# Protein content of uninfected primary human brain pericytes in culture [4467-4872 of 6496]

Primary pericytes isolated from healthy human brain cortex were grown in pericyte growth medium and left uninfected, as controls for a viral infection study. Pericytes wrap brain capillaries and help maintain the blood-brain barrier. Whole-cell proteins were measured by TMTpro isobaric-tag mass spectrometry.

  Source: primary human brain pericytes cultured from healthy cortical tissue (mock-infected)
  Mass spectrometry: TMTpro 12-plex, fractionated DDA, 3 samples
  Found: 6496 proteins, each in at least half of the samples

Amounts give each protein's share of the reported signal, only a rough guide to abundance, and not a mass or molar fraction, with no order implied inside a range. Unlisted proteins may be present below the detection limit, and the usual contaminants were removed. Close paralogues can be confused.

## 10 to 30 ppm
Protein AAR2 homolog (AAR2); ATP-binding cassette sub-family B member 10, mitochondrial (ABCB10); (Lyso)-N-acylphosphatidylethanolamine lipase (ABHD4); Short-chain specific acyl-CoA dehydrogenase, mitochondrial (ACADS); Arf-GAP domain and FG repeat-containing protein 2 (AGFG2); Aldehyde dehydrogenase family 3 member B1 (ALDH3B1); UDP-N-acetylglucosamine transferase subunit ALG13 (ALG13); Dol-P-Man:Man(5)GlcNAc(2)-PP-Dol alpha-1,3-mannosyltransferase (ALG3); AMP deaminase 3 (AMPD3); Serine/threonine-protein phosphatase 6 regulatory ankyrin repeat subunit A (ANKRD28); AP-4 complex subunit mu-1 (AP4M1); AP-5 complex subunit zeta-1 (AP5Z1); Cotranscriptional regulator ARB2A (ARB2A); Rho GTPase-activating protein 22 (ARHGAP22); Rho guanine nucleotide exchange factor 10-like protein (ARHGEF10L); AT-rich interactive domain-containing protein 1B (ARID1B).
ARL14 effector protein (ARL14EP); ADP-ribosylation factor-like protein 6 (ARL6); LisH domain-containing protein ARMC9 (ARMC9); Activating signal cointegrator 1 complex subunit 1 (ASCC1); Abnormal spindle-like microcephaly-associated protein (ASPM); Atlastin-1 (ATL1); Zinc-alpha-2-glycoprotein (AZGP1); BRISC and BRCA1-A complex member 2 (BABAM2); Bcl2-associated agonist of cell death (BAD); BAR/IMD domain-containing adapter protein 2-like 1 (BAIAP2L1); B-cell CLL/lymphoma 9-like protein (BCL9L); Biglycan (BGN); Bone morphogenetic protein 1 (BMP1); BLOC-1-related complex subunit 6 (BORCS6); Bisphosphoglycerate mutase (BPGM); Nucleosome-remodeling factor subunit BPTF (BPTF).
Bromodomain-containing protein 3 (BRD3); Biotinidase (BTD); Butyrophilin subfamily 3 member A1 (BTN3A1); Protein BUD31 homolog (BUD31); Protein Njmu-R1 (C17orf75); C1GALT1-specific chaperone 1 (C1GALT1C1); Ashwin (C2orf49); Carbonic anhydrase 5B, mitochondrial (CA5B); Calcium/calmodulin-dependent protein kinase type II subunit gamma (CAMK2G); Thyroid transcription factor 1-associated protein 26 (CCDC59); Coiled-coil domain-containing protein 9 (CCDC9); Coiled-coil domain-containing protein 9B (CCDC9B); G2/mitotic-specific cyclin-B1 (CCNB1); Cyclin-D1-binding protein 1 (CCNDBP1); Cyclin-Y (CCNY); Cyclin-dependent kinase 7 (CDK7).
CCAAT/enhancer-binding protein delta (CEBPD); Centromere protein F (CENPF); Centrosomal protein of 290 kDa (CEP290); Ceramide synthase 6 (CERS6); Cilia- and flagella-associated protein 20 (CFAP20); Chromatin assembly factor 1 subunit A (CHAF1A); Small ribosomal subunit protein mS37 (CHCHD1); Serine/threonine-protein kinase Chk2 (CHEK2); Cytosolic iron-sulfur assembly component 2B (CIAO2B); Corepressor interacting with RBPJ 1 (CIR1); CLIP-associating protein 2 (CLASP2); Bis(monoacylglycero)phosphate synthase CLN5 (CLN5); Polyribonucleotide 5'-hydroxyl-kinase Clp1 (CLP1); Cardiomyopathy-associated protein 5 (CMYA5); Collagen alpha-2(V) chain (COL5A2); COMM domain-containing protein 4 (COMMD4).
COMM domain-containing protein 5 (COMMD5); COP9 signalosome complex subunit 7b (COPS7B); COP9 signalosome complex subunit 8 (COPS8); Coronin-7 (CORO7); Cytochrome c oxidase assembly protein COX11, mitochondrial (COX11); Carboxypeptidase Q (CPQ); Protein CREG1 (CREG1); Cysteine-rich protein 2 (CRIP2); Very large A-kinase anchor protein (CRYBG3); Cysteine sulfinic acid decarboxylase (CSAD); Cysteine and glycine-rich protein 2 (CSRP2); CTD small phosphatase-like protein 2 (CTDSPL2); Cytoplasmic tRNA 2-thiolation protein 2 (CTU2); Uncharacterized protein CXorf38 (CXorf38); Lysosomal membrane ascorbate-dependent ferrireductase CYB561A3 (CYB561A3); DDB1- and CUL4-associated factor 11 (DCAF11).
Dephospho-CoA kinase domain-containing protein (DCAKD); DCN1-like protein 4 (DCUN1D4); Putative ATP-dependent RNA helicase DHX57 (DHX57); DmX-like protein 1 (DMXL1); DnaJ homolog subfamily B member 14 (DNAJB14); Deoxyribonuclease-1-like 1 (DNASE1L1); Dual specificity protein phosphatase 12 (DUSP12); Ephrin-B1 (EFNB1); Histone-lysine N-methyltransferase EHMT2 (EHMT2); Probable RNA-binding protein EIF1AD (EIF1AD); Epithelial membrane protein 2 (EMP2); Epithelial membrane protein 3 (EMP3); Cytosolic endo-beta-N-acetylglucosaminidase (ENGASE); DNA repair endonuclease XPF (ERCC4); Exosome complex component RRP40 (EXOSC3); Tissue factor (F3).
FAS-associated death domain protein (FADD); Protein FAM118B (FAM118B); Protein FAM76A (FAM76A); Fibulin-2 (FBLN2); F-box only protein 22 (FBXO22); IgG receptor FcRn large subunit p51 (FCGRT); Tyrosine-protein kinase Fer (FER); FLYWCH family member 2 (FLYWCH2); Protein FMC1 homolog (FMC1); Forkhead box protein K2 (FOXK2); 40S small subunit processome assembly factor 1 (FSAF1); Alpha-(1,6)-fucosyltransferase (FUT8); Polypeptide N-acetylgalactosaminyltransferase 10 (GALNT10); Growth arrest-specific protein 6 (GAS6); Grancalcin (GCA); Intron Large complex component GCFC2 (GCFC2).
Gem-associated protein 6 (GEMIN6); Guided entry of tail-anchored proteins factor 1 (GET1); Glycerol kinase 3 (GK3); D-glucuronyl C5-epimerase (GLCE); GMP reductase 1 (GMPR); Guanine nucleotide-binding protein-like 3-like protein (GNL3L); N-acetylglucosamine-1-phosphotransferase subunit gamma (GNPTG); Gasdermin-A (GSDMA); Glycogen synthase kinase-3 alpha (GSK3A); Transcription initiation factor IIB (GTF2B); General transcription factor 3C polypeptide 2 (GTF3C2); HCLS1-associated protein X-1 (HAX1); 5'-deoxynucleotidase HDDC2 (HDDC2); HIRA-interacting protein 3 (HIRIP3); HLA class II histocompatibility antigen, DR alpha chain (HLA-DRA); HLA class I histocompatibility antigen, alpha chain E (HLA-E).
Homer protein homolog 3 (HOMER3); GTPase HRas (HRAS); Heat shock factor protein 1 (HSF1); Heat shock 70 kDa protein 12A (HSPA12A); Intraflagellar transport protein 172 homolog (IFT172); Insulin-like growth factor-binding protein 2 (IGFBP2); Immunoglobulin superfamily member 8 (IGSF8); Zinc finger protein Aiolos (IKZF3); Integrator complex subunit 15 (INTS15); Inositol hexakisphosphate kinase 1 (IP6K1); Iron-responsive element-binding protein 2 (IREB2); T-cell immunomodulatory protein (ITFG1); Integral membrane protein 2B (ITM2B); Bifunctional arginine demethylase and lysyl-hydroxylase JMJD6 (JMJD6); KN motif and ankyrin repeat domain-containing protein 1 (KANK1); Calcium-activated potassium channel subunit alpha-1 (KCNMA1).
BTB/POZ domain-containing adapter for CUL3-mediated RhoA degradation protein 3 (KCTD10); Lysine-specific demethylase 2A (KDM2A); Uncharacterized protein KIAA1671 (KIAA1671); Kinase D-interacting substrate of 220 kDa (KIDINS220); Kinesin-like protein KIF11 (KIF11); Kinesin-like protein KIF23 (KIF23); Kinesin-like protein KIF3B (KIF3B); L-2-hydroxyglutarate dehydrogenase, mitochondrial (L2HGDH); Ragulator complex protein LAMTOR5 (LAMTOR5); LETM1 domain-containing protein 1 (LETMD1); Phospholysine phosphohistidine inorganic pyrophosphate phosphatase (LHPP); Protein lin-7 homolog A (LIN7A); Lysophospholipid acyltransferase LPCAT4 (LPCAT4); DISP complex protein LRCH3 (LRCH3); Low-density lipoprotein receptor-related protein 10 (LRP10); Leucine-rich repeat-containing protein 14 (LRRC14).
Protein LSM14 homolog B (LSM14B); Protein LTV1 homolog (LTV1); LysM and putative peptidoglycan-binding domain-containing protein 2 (LYSMD2); Leucine-zipper-like transcriptional regulator 1 (LZTR1); Mitogen-activated protein kinase kinase kinase 6 (MAP3K6); Mitogen-activated protein kinase kinase kinase kinase 5 (MAP4K5); Mitogen-activated protein kinase 7 (MAPK7); Target of rapamycin complex 2 subunit MAPKAP1 (MAPKAP1); MAP kinase-activated protein kinase 3 (MAPKAPK3); Microtubule-associated protein RP/EB family member 3 (MAPRE3); Protein max (MAX); Methyl-CpG-binding domain protein 1 (MBD1); Malonyl-CoA-acyl carrier protein transacylase, mitochondrial (MCAT); Midasin (MDN1); Magnesium-dependent phosphatase 1 (MDP1); Chromatin modification-related protein MEAF6 (MEAF6).
Mediator of RNA polymerase II transcription subunit 15 (MED15); Mediator of RNA polymerase II transcription subunit 17 (MED17); Mediator of RNA polymerase II transcription subunit 18 (MED18); Melanotransferrin (MELTF); Methionine aminopeptidase 1D, mitochondrial (METAP1D); Molybdate-anion transporter (MFSD5); MIF4G domain-containing protein (MIF4GD); DNA mismatch repair protein Mlh1 (MLH1); Multiple myeloma tumor-associated protein 2 (MMTAG2); Adenylyltransferase and sulfurtransferase MOCS3 (MOCS3); Vacuolar fusion protein MON1 homolog B (MON1B); Motile sperm domain-containing protein 2 (MOSPD2); 55 kDa erythrocyte membrane protein (MPP1); Large ribosomal subunit protein bL34m (MRPL34); Large ribosomal subunit protein mL42 (MRPL42); Small ribosomal subunit protein uS14m (MRPS14).
Cytochrome b (MT-CYB); Mitochondrial fission regulator 1-like (MTFR1L); Protein MTSS 2 (MTSS2); Mevalonate kinase (MVK); Myelin expression factor 2 (MYEF2); Myosin light chain 6B (MYL6B); Unconventional myosin-Vb (MYO5B); Mitotic-spindle organizing protein 2B (MZT2B); N-alpha-acetyltransferase 20 (NAA20); N-alpha-acetyltransferase 35, NatC auxiliary subunit (NAA35); Glutamine-dependent NAD(+) synthetase (NADSYN1); N-acetylglucosamine-1-phosphodiester alpha-N-acetylglucosaminidase (NAGPA); Nuclear cap-binding protein subunit 3 (NCBP3); NADH dehydrogenase [ubiquinone] 1 alpha subcomplex subunit 1 (NDUFA1); Arginine-hydroxylase NDUFAF5, mitochondrial (NDUFAF5); Nuclear factor 1 B-type (NFIB).
Nuclear factor 1 X-type (NFIX); Neugrin (NGRN); NHS-like protein 3 (NHSL3); NK-tumor recognition protein (NKTR); Nucleolar protein 12 (NOL12); Nucleolar MIF4G domain-containing protein 1 (NOM1); Neurogenic locus notch homolog protein 3 (NOTCH3); Histone-lysine N-methyltransferase NSD3 (NSD3); 5-oxoprolinase (OPLAH); ORM1-like protein 2 (ORMDL2); Oxysterol-binding protein-related protein 2 (OSBPL2); tRNA N6-adenosine threonylcarbamoyltransferase (OSGEP); Proteasomal ATPase-associated factor 1 (PAAF1); Papilin (PAPLN); Presenilin-associated rhomboid-like protein, mitochondrial (PARL); Phosducin-like protein (PDCL).
Peptide deformylase, mitochondrial (PDF); p53 and DNA damage-regulated protein 1 (PDRG1); Inactive tyrosine-protein kinase PEAK1 (PEAK1); Peroxisomal ATPase PEX1 (PEX1); Peroxisomal membrane protein 11A (PEX11A); Peroxisomal targeting signal 1 receptor (PEX5); Peroxisomal ATPase PEX6 (PEX6); Lysine-specific demethylase PHF2 (PHF2); PHD finger protein 23 (PHF23); Phosphatidylinositol 4-kinase type 2-beta (PI4K2B); Phosphatidylinositol 5-phosphate 4-kinase type-2 gamma (PIP4K2C); Type 2 phosphatidylinositol 4,5-bisphosphate 4-phosphatase (PIP4P2); Phosphatidylinositol 4-phosphate 5-kinase type-1 alpha (PIP5K1A); Phosphatidylserine decarboxylase proenzyme, mitochondrial (PISD); Membrane-associated phosphatidylinositol transfer protein 1 (PITPNM1); Polycystin-2 (PKD2).
Lysosomal phospholipase A and acyltransferase (PLA2G15); Cytosolic phospholipase A2 (PLA2G4A); DNA polymerase subunit gamma-2 (POLG2); DNA-directed RNA polymerase I subunit RPA43 (POLR1F); DNA-directed RNA polymerase II subunit RPB11-a (POLR2J); DNA-directed RNA polymerase III subunit RPC3 (POLR3C); Proteasome maturation protein (POMP); Serine/threonine-protein phosphatase 2A 56 kDa regulatory subunit gamma isoform (PPP2R5C); DNA primase large subunit (PRIM2); Protein kinase C iota type (PRKCI); Serine/threonine-protein kinase D1 (PRKD1); Pre-mRNA-processing factor 39 (PRPF39); Phosphoribosyl pyrophosphate synthase-associated protein 1 (PRPSAP1); Proline-rich protein 12 (PRR12); Exopolyphosphatase PRUNE1 (PRUNE1); Prostamide/prostaglandin F synthase (PRXL2B).
Proteasome assembly chaperone 3 (PSMG3); Pumilio homolog 2 (PUM2); PX domain-containing protein kinase-like protein (PXK); Peroxisomal membrane protein 2 (PXMP2); Ras-related protein Rab-33B (RAB33B); Ras-related protein Rab-43 (RAB43); Rab9 effector protein with kelch motifs (RABEPK); Guanine nucleotide exchange factor MSS4 (RABIF); Rap guanine nucleotide exchange factor 6 (RAPGEF6); Ras GTPase-activating protein nGAP (RASAL2); Putative ribosome-binding factor A, mitochondrial (RBFA); RNA-binding protein 45 (RBM45); RNA-binding motif, single-stranded-interacting protein 2 (RBMS2); RING finger and CHY zinc finger domain-containing protein 1 (RCHY1); Receptor expression-enhancing protein 6 (REEP6); Reticulophagy regulator 2 (RETREG2).
Ribosomal oxygenase 1 (RIOX1); Regulator of MON1-CCZ1 complex (RMC1); Ribonuclease H2 subunit C (RNASEH2C); E3 ubiquitin-protein ligase RNF13 (RNF13); E3 ubiquitin-protein ligase RNF170 (RNF170); E3 ubiquitin-protein ligase RNF185 (RNF185); E3 ubiquitin-protein ligase RNF25 (RNF25); Inactive tyrosine-protein kinase transmembrane receptor ROR1 (ROR1); Replication protein A 14 kDa subunit (RPA3); Ribonuclease P protein subunit p38 (RPP38); Ribosomal RNA processing protein 36 homolog (RRP36); RUN and FYVE domain-containing protein 2 (RUFY2); Retinoic acid receptor RXR-alpha (RXRA); Histone deacetylase complex subunit SAP130 (SAP130); Syndecan-4 (SDC4); Signal peptidase complex catalytic subunit SEC11C (SEC11C).
SID1 transmembrane family member 2 (SIDT2); Signal-induced proliferation-associated 1-like protein 3 (SIPA1L3); Solute carrier family 12 member 2 (SLC12A2); Solute carrier family 2, facilitated glucose transporter member 6 (SLC2A6); Proton-coupled zinc antiporter SLC30A5 (SLC30A5); Zinc transporter ZIP10 (SLC39A10); Solute carrier family 41 member 3 (SLC41A3); High affinity cationic amino acid transporter 1 (SLC7A1); SWI/SNF-related matrix-associated actin-dependent regulator of chromatin subfamily D member 3 (SMARCD3); Structural maintenance of chromosomes protein 6 (SMC6); Serine/threonine-protein kinase SMG1 (SMG1); Small integral membrane protein 12 (SMIM12); Beta-1-syntrophin (SNTB1); Sorting nexin-29 (SNX29); Sorting nexin-7 (SNX7); Ankyrin repeat domain-containing protein SOWAHC (SOWAHC).
Transcription factor Sp3 (SP3); Sperm-associated antigen 7 (SPAG7); Cytospin-B (SPECC1); Protein spinster homolog 1 (SPNS1); 28S rRNA (uridine-N(3))-methyltransferase (SPOUT1); Squalene monooxygenase (SQLE); Proto-oncogene tyrosine-protein kinase Src (SRC); AMSH-like protease (STAMBPL1); Serine/threonine-protein kinase 25 (STK25); Serine/threonine-protein kinase 3 (STK3); Striatin-interacting protein 1 (STRIP1); Syntaxin-3 (STX3); Sushi domain-containing protein 2 (SUSD2); TGF-beta-activated kinase 1 and MAP3K7-binding protein 2 (TAB2); Tax1-binding protein 3 (TAX1BP3); TBC1 domain family member 17 (TBC1D17).
TBC1 domain family member 22A (TBC1D22A); Thromboxane-A synthase (TBXAS1); TRPM8 channel-associated factor 1 (TCAF1); Tudor domain-containing protein 7 (TDRD7); Teneurin-3 (TENM3); Dimethyladenosine transferase 1, mitochondrial (TFB1M); Transcription factor E3 (TFE3); Mitochondrial import inner membrane translocase subunit Tim13 (TIMM13); Toll-like receptor 7 (TLR7); Transmembrane emp24 domain-containing protein 1 (TMED1); Transmembrane emp24 domain-containing protein 3 (TMED3); Transmembrane protein 104 (TMEM104); Transmembrane protein 160 (TMEM160); Transmembrane protein 161A (TMEM161A); Transmembrane protein 223 (TMEM223); Transmembrane protein 237 (TMEM237).
Transmembrane protein 41B (TMEM41B); Transmembrane protein 59 (TMEM59); Trimethyllysine dioxygenase, mitochondrial (TMLHE); Tumor necrosis factor alpha-induced protein 8-like protein 3 (TNFAIP8L3); Tumor necrosis factor receptor superfamily member 1A (TNFRSF1A); Tumor necrosis factor receptor superfamily member 21 (TNFRSF21); TNFAIP3-interacting protein 1 (TNIP1); Trinucleotide repeat-containing gene 6A protein (TNRC6A); Mitochondrial import receptor subunit TOM40B (TOMM40L); Torsin-1B (TOR1B); Two pore channel protein 1 (TPCN1); TraB domain-containing protein (TRABD); TNF receptor-associated factor 2 (TRAF2); Three-prime repair exonuclease 1 (TREX1); E3 ubiquitin-protein ligase TRIM33 (TRIM33); Tripartite motif-containing protein 5 (TRIM5).
tRNA (adenine(58)-N(1))-methyltransferase catalytic subunit TRMT61A (TRMT61A); Transient receptor potential cation channel subfamily M member 4 (TRPM4); Tetraspanin-6 (TSPAN6); Thioredoxin domain-containing protein 15 (TXNDC15); Thioredoxin-like protein 4A (TXNL4A); Ubiquitin-conjugating enzyme E2 D1 (UBE2D1); Ubiquitin-conjugating enzyme E2 G2 (UBE2G2); Ubiquitin-conjugating enzyme E2 variant 3 (UEVLD); E3 ubiquitin-protein ligase UHRF1 (UHRF1); RING finger protein unkempt homolog (UNK); Ubiquitin carboxyl-terminal hydrolase 25 (USP25); Ubiquitin carboxyl-terminal hydrolase 34 (USP34); Vang-like protein 1 (VANGL1); Vacuolar protein sorting-associated protein 37A (VPS37A); WASH complex subunit 2C (WASHC2C); WD repeat and HMG-box DNA-binding protein 1 (WDHD1).
WD repeat domain phosphoinositide-interacting protein 4 (WDR45); WD repeat-containing protein 74 (WDR74); WAS/WASL-interacting protein family member 1 (WIPF1); WD repeat domain phosphoinositide-interacting protein 2 (WIPI2); Protein Wiz (WIZ); Protein YIPF3 (YIPF3); Zinc finger BED domain-containing protein 3 (ZBED3); Protein archease (ZBTB8OS); Zinc finger CCHC domain-containing protein 24 (ZCCHC24); Palmitoyltransferase ZDHHC20 (ZDHHC20); Zinc finger FYVE domain-containing protein 1 (ZFYVE1); Zinc finger protein 318 (ZNF318); Zinc finger protein 415 (ZNF415); Zinc finger protein 579 (ZNF579); Zinc finger protein 593 (ZNF593); Zinc finger protein 787 (ZNF787).
Zinc finger SWIM domain-containing protein 8 (ZSWIM8).

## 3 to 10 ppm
N(4)-(beta-N-acetylglucosaminyl)-L-asparaginase (AGA); BTB/POZ domain-containing protein 2 (BTBD2); Desmin (DES); General transcription and DNA repair factor IIH helicase/translocase subunit XPB (ERCC3); GDP-fucose protein O-fucosyltransferase 4 (FUT11); Polypeptide N-acetylgalactosaminyltransferase 6 (GALNT6); Alpha-mannosidase 2C1 (MAN2C1); MOB kinase activator 2 (MOB2); Small ribosomal subunit protein bS21m (MRPS21); Nuclear distribution protein nudE homolog 1 (NDE1); Cytosolic Fe-S cluster assembly factor NUBP2 (NUBP2).
GPI ethanolamine phosphate transferase 2, catalytic subunit (PIGG); Tyrosine-protein phosphatase non-receptor type 14 (PTPN14); SR-related and CTD-associated factor 8 (SCAF8); SH3KBP1-binding protein 1 (SHKBP1); TRAF family member-associated NF-kappa-B activator (TANK); Transmembrane and ubiquitin-like domain-containing protein 1 (TMUB1); Tripartite motif-containing protein 3 (TRIM3); tRNA 2'-phosphotransferase 1 (TRPT1); Tetratricopeptide repeat protein 28 (TTC28); Protein Wnt-5b (WNT5B).